Gabarapl1, Gamma-aminobutyric acid receptor-associated protein-like 1 in Mus musculus

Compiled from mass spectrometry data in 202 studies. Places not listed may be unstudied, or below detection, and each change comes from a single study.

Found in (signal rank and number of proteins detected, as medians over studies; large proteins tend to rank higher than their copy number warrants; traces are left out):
  hematopoietic progenitor cells  no. 1000 of 6600 (1 study)
  hippocampal neurons  no. 1200 of 8000 (1 study)
  E0771 cells  no. 1300 of 6000 (1 study)
  reticulocytes  no. 760 of 2000 (1 study)
  bone marrow inflammatory monocytes  no. 1500 of 6700 (1 study)
  spinal cord stem cell cultures  no. 1600 of 7700 (1 study)
  cultured hippocampal neurons  no. 1200 of 4400 (1 study)
  hypothalamus  no. 1700 of 6200 (4 studies, 830 to 2600)
  T cells  no. 1900 of 7400 (1 study)
  testis  no. 2200 of 8400 (3 studies, 2000 to 5900)
  cerebellum  no. 2000 of 6900 (3 studies, 790 to 3300)
  thoracic aorta  no. 2300 of 7900 (1 study)
  cortico-hippocampal neurons  no. 1600 of 3800 (1 study)
  dorsal root ganglion  no. 2500 of 8800 (2 studies, 2100 to 3000)
  midbrain  no. 2000 of 5100 (1 study)
  striatum  no. 2200 of 5700 (7 studies, 690 to 4400)
  hippocampus  no. 2100 of 5200 (19 studies, middle half 1600 to 2800)
  bone marrow-derived macrophages  no. 2300 of 5800 (2 studies, 2000 to 2500)
  hepatocytes  no. 2200 of 5300 (2 studies, 1900 to 2500)
  cancer-associated fibroblasts  no. 2300 of 5500 (1 study)
  epididymal white adipose tissue  no. 2300 of 5500 (4 studies, 1900 to 3500)
  immortalized bone marrow-derived macrophages  no. 2300 of 5700 (2 studies, 1100 to 3600)
  retina  no. 2400 of 5900 (2 studies, 1200 to 3600)
  blood progenitor cells  no. 3000 of 8300 (1 study)
  brain  no. 2500 of 5800 (26 studies, middle half 1900 to 2900)
  hippocampal graft (Homo sapiens with Mus musculus)  no. 2900 of 7600 (1 study)
  cerebral cortex  no. 2800 of 6700 (6 studies, 1900 to 3600)
  liver  no. 2500 of 5500 (47 studies, middle half 2100 to 3200)
  peripheral nerve  no. 1900 of 2900 (1 study)
  kidney tubules  no. 2700 of 6100 (2 studies, 2600 to 2700)
  preosteoclasts  no. 2600 of 5600 (1 study)
  kidney  no. 2800 of 6700 (11 studies, middle half 2300 to 3400)
  lung  no. 3100 of 7400 (8 studies, middle half 2900 to 4600)
  sciatic nerve  no. 2900 of 6700 (4 studies, 2000 to 3500)
  nucleus accumbens  no. 2600 of 5400 (1 study)
  muscle-tendon junction  no. 2100 of 3400 (1 study)
  quadriceps muscle  no. 2100 of 3100 (1 study)
  cortical neurons  no. 3000 of 6500 (4 studies, 1300 to 3300)
  tenocytes  no. 3000 of 6200 (1 study)
  corpus callosum  no. 2800 of 5100 (2 studies, 2200 to 3300)
  pancreatic islets  no. 3600 of 8400 (3 studies, 2000 to 3700)
  skeletal muscle  no. 2400 of 3400 (2 studies, 2200 to 2500)
  embryonic fibroblasts  no. 3400 of 6900 (5 studies, 2400 to 5000)
  soleus muscle  no. 2900 of 4800 (1 study)
  pancreas  no. 3600 of 7400 (2 studies, 1900 to 5300)
  cortical cultures  no. 2700 of 4200 (1 study)
  astrocytes  no. 3500 of 6800 (2 studies, 3300 to 3700)
  forebrain  no. 3600 of 7600 (1 study)
  thalamus  no. 4000 of 8800 (1 study)
  colon  no. 4000 of 8800 (3 studies, 2300 to 4700)
  CD8+ T cells  no. 3900 of 7800 (2 studies, 3300 to 4400)
  heart  no. 3700 of 6000 (1 study)
  retinal progenitor cells  no. 3300 of 4700 (1 study)
  colon (Mus musculus with Citrobacter rodentium)  no. 3300 of 4700 (1 study)
  neuroblastoma tumor  no. 4400 of 8200 (2 studies, 3700 to 5100)
  podocytes  no. 4200 of 7400 (1 study)
  IMG microglial cells  no. 4400 of 7700 (2 studies, 3300 to 5500)
  gonadal adipose tissue  no. 4000 of 6400 (1 study)
  visceral adipose tissue  no. 4000 of 6300 (2 studies, 2600 to 5400)
  NIH-3T3 cells  no. 4200 of 6800 (1 study)
  primary neurons  no. 5000 of 9200 (1 study)
  spleen  no. 4800 of 8600 (3 studies, 4000 to 5500)
  BMA3.1A7 cells  no. 3900 of 5500 (1 study)
  subcutaneous adipose tissue  no. 4100 of 6200 (2 studies, 2500 to 5700)
  Hepa 1-6 cells  no. 4600 of 7800 (1 study)
  lung fibroblasts  no. 4700 of 7100 (1 study)
  posterior presomitic mesoderm  no. 5200 of 7800 (1 study)
  glomeruli  no. 6000 of 9700 (1 study)

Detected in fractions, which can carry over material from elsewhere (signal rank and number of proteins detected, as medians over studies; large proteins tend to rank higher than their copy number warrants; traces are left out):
  B16-F1 cells, extracellular vesicles  no. 350 of 1500 (1 study)
  B16-F10 cells, extracellular vesicles  no. 410 of 1500 (1 study)
  inferior colliculus, synaptosome-enriched P2 fraction  no. 870 of 4700 (1 study)
  kidney, nuclear extract  no. 1600 of 7200 (1 study)
  bone marrow, cytoplasm  no. 1600 of 7300 (1 study)
  cortical neuron soma, soma  no. 1600 of 5800 (1 study)
  striatum, synaptosomes  no. 2000 of 7800 (1 study)
  liver, nuclear extract  no. 1900 of 6500 (1 study)

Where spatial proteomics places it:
  cytoplasm  liver

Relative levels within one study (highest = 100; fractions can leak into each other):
  dorsal root ganglion 100, dorsal spinal cord 80, sciatic nerve 68

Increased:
  whole aorta of Srf-floxed mice treated with tamoxifen; smooth muscle Srf knockout vs Cre-negative control: 2.2× (n=6)
  primary B cells from mouse lymph nodes; activated vs naive: quantified only in Activated control (n=3)
  brain of C57BL/6J mice; 4 weeks vs 1 week of age: 1.5× (n=9)
  primary CD4+ T cells from mice transduced with an empty vector; CD3/CD28 activation for 24 h vs non-stimulated, empty vector: 1.6× (n=4)
  primary CD4+ T cells from mice transduced with an empty vector; CD3/CD28 activation for 48 h vs non-stimulated, empty vector: 1.7× (n=4)
  CD8+ T cells from wild-type mice; CD3/CD28 stimulation for 48 h vs not stimulated, Foxk1 knockout: quantified only in KO 48 h (n=4)
  primary cortico-hippocampal neurons from Atg16l1flox:CAG-CreTmx mice cultured in vitro; Atg16l1 knockout (tamoxifen) vs wild type (ethanol): 1.7× (n=3)
  cortex of E15.5 mouse embryos; Yamanaka factor induction (i4F-NES) vs control: 2.2× (n=4)
  mouse Hepa1-6 hepatoma cells; 6-AN/Cys@ZIF-8 (24 h) vs untreated: 2× (n=4)
  hippocampus of 10-week-old male mice; CMTR1 conditional knockout (Emx1-Cre) vs wild type: 1.4× (n=4)
  J774.2 mouse macrophage cells; Mycobacterium tuberculosis infection (MOI 5, 24 h) vs uninfected: 1.5× (n=3)
  kidney of C57BL/6J mice; 4 weeks vs 1 week of age: 2.1× (n=10)
  liver of C57BL/6J mice; 4 weeks vs 1 week of age: 2× (n=10)
  livers of adult female mice after 24 h fasting; hepatocyte Tsc1 knockout vs wild type: 1.4× (n=4)
  cytoplasmic fraction of livers from 3-month-old C57BL/6 mice; hepatocyte-specific Atg7 knockout vs control: 1.6×
  quiescent primary lung fibroblasts from mice, grown to confluence in culture; 450 mOsm/l medium vs 350 mOsm/l control, both at 37 °C: 1.3× (n=2)
  pancreatic islets of female mice; beta-cell Vps41 knockout vs floxed control: 3.9× (n=3)
  right ventricle of mice; Pkp2 conditional knockout vs control: 1.7× (n=5)

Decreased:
  in vitro activated cytotoxic T lymphocytes from mouse, maintained in IL-2; cycloheximide vs none, during 4.5 h anti-CD3 restimulation, wild type: 16× (n=4)
  mouse embryonic fibroblasts with wild-type eIF2α (S/S); 200 nM halofuginone (5 h) vs untreated, in eIF2α S/S cells: 1.4× (n=2)
  mouse embryonic fibroblasts with non-phosphorylatable eIF2α (S51A, A/A); 200 nM halofuginone (5 h) vs untreated, in eIF2α A/A cells: 1.5× (n=2)
  intestinal epithelial cells isolated from the colon of mice; wild-type Citrobacter rodentium infection vs uninfected: 1.9× (n=2)
  kidney of adult male C57Bl6 mice; 30% caloric restriction vs ad libitum feeding, both with vehicle: quantified only in ad libitum (n=5)
  liver of male C57BL/6 mice; CCl4 vs olive oil control: 1.3× (n=3)
  liver of adult male CD2F1 mice; C26 tumour-bearing cachexia vs PBS control, both vehicle-treated: 2.2× (n=4)
  liver of mice; partial hepatectomy vs control: 1.5× (n=7)
  primary hepatocytes isolated from liver of adult male C57BL/6NTac mice and 2D-cultured vs liver of adult male C57BL/6NTac mice; 24 h 2D culture of primary hepatocytes vs whole liver: 1.5× (n=8)
  skeletal muscle of C57BL/6N mice; CAG-TFAM overexpression vs control: 1.8× (n=4)

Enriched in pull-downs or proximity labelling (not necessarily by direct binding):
  anti-FLAG pull-downs from Atg7 knockout mouse embryonic fibroblasts; ATG7(1) pull-down vs empty vector pull-down: quantified only in ATG7(1) bait (n=3)
  anti-HA lysosome immunoprecipitates from mouse Neuro-2a neuroblastoma cells; TMEM192-3xHA anti-HA LysoIP vs untagged background, cells without human APOE: 15× (n=3)
  anti-HA lysosome immunoprecipitates from mouse Neuro-2a neuroblastoma cells; TMEM192-3xHA anti-HA LysoIP vs untagged background, cells expressing human APOE3: 20× (n=3)
  anti-HA lysosome immunoprecipitates from mouse Neuro-2a neuroblastoma cells; TMEM192-3xHA anti-HA LysoIP vs untagged background, cells expressing human APOE4: 14× (n=3)

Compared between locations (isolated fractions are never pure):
  Mus musculus; cranial vs spinal motor neurons, both untreated at 0 h: 1.7× higher (n=2)
  Mus musculus; kidney vs brain: 1.5× lower (n=2)
  Mus musculus nuclear extract; lung vs liver, ZT10: 3.3× lower (n=3)